Drosophila melanogaster Brr2, U5 small nuclear ribonucleoprotein 200 kDa helicase [Q9VUV9]

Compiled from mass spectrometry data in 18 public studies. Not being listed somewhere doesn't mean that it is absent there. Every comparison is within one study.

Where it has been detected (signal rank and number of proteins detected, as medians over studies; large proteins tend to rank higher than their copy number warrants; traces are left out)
• S2R+ cells [#260 of 4200 (1 study)]
• preblastoderm embryo extract [#210 of 2500 (1 study)]
• embryo [#740 of 1600 (1 study)]
• S2 cells [#760 of 1400 (1 study)]
• S2 cells (Drosophila melanogaster with Cricket paralysis virus) [#780 of 1400 (1 study)]
• head [#1400 of 4600 (4 studies, 490 to 2300)]
• prepupa [#1900 of 6900 (1 study)]
• midgut [#1200 of 2400 (1 study)]
• testis [#2300 of 5700 (1 study)]
• flight muscle [#1500 of 2200 (1 study)]
• whole body [#2500 of 4900 (2 studies, 1300 to 3600)]
• larva [#2800 of 5100 (2 studies, 2200 to 3300)]

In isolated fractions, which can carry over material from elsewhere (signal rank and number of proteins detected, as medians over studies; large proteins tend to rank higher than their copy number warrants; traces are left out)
• embryo, nuclear matrix [#120 of 1300 (1 study)]
• embryo, nucleus [#270 of 3600 (1 study)]
• Kc167 cells, nucleus [#330 of 3600 (1 study)]
• S2 cells, lipid droplets [#600 of 4100 (1 study)]